== F-box protein 2 (FBXO2) in Macaca mulatta [F7BAL8] ==

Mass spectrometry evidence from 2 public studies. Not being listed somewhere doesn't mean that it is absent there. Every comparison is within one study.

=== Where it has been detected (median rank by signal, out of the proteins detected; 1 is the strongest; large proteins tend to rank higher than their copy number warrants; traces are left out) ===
hypothalamus; #580 of 6100 (1 study)
pituitary gland; #640 of 7200 (1 study)
supramarginal gyrus; #940 of 6200 (1 study)
hippocampus; #910 of 5800 (1 study)
superior temporal gyrus; #1100 of 6000 (1 study)
frontal pole; #1300 of 6000 (1 study)
dorsolateral prefrontal cortex; #710 of 1100 (1 study)
thymus; #2000 of 6800 (1 study)
skin of back; #2700 of 5300 (1 study)
aortic arch; #2700 of 4800 (1 study)
adrenal gland; #4700 of 7100 (1 study)
fallopian tube; #4400 of 6400 (1 study)